# ENSA – Alpha-endosulfine, Sus scrofa

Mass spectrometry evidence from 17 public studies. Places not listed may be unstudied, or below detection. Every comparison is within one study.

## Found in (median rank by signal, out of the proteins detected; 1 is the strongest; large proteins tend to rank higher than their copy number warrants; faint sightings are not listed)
• skeletal muscle — rank 150 of 780 (1 study)
• cerebral cortex — rank 990 of 4600 (1 study)
• heart left ventricle — rank 1100 of 3500 (1 study)
• fermented sausage (Sus scrofa with Lactococcus lactis) — rank 840 of 1900 (1 study)
• skeletal muscle — rank 1100 of 3000 (1 study)
• longissimus dorsi muscle — rank 1400 of 5100 (1 study)
• pancreas — rank 1800 of 6500 (2 studies, 1700 to 1900)
• caudate nucleus — rank 1600 of 5100 (1 study)
• pancreatic ductal organoids — rank 2200 of 8300 (1 study)
• liver — rank 1900 of 5600 (1 study)
• left atrium — rank 2000 of 5200 (1 study)
• lung — rank 1300 of 2400 (1 study)
• left ventricle — rank 2000 of 5000 (1 study)
• right atrium — rank 2200 of 5200 (1 study)
• right ventricle — rank 2200 of 5000 (1 study)
• airway leukocytes — rank 1500 of 2400 (1 study)
• lung lower lobe — rank 1800 of 3200 (1 study)
• endometrium — rank 2300 of 5100 (1 study)
• lung upper lobe — rank 1800 of 2900 (1 study)
• adenohypophysis — rank 1800 of 2600 (1 study)
• peripheral blood mononuclear cells — rank 1900 of 2800 (1 study)
• lung — rank 2600 of 4600 (1 study)